Oryza sativa Os03g0313000 Os03g0313000 protein

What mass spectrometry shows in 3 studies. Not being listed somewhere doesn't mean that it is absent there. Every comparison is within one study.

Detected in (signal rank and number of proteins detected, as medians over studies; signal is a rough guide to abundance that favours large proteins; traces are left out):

leaf	rank 890 of 7700 (2 studies, 880 to 910)
seed	rank 1200 of 6000 (1 study)
cultured cells	rank 900 of 1900 (1 study)